Nuclear and cytoplasmic polyadenylated RNA-binding protein pub1 (NCU07874), Neurospora crassa [Q7SAS0]

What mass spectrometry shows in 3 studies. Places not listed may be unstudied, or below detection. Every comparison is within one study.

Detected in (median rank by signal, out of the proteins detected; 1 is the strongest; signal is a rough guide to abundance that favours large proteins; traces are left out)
- cultured cells — no. 740 of 3200 (2 studies, 570 to 900)
- mycelium — no. 1000 of 3600 (1 study)
- conidia — no. 1300 of 3600 (1 study)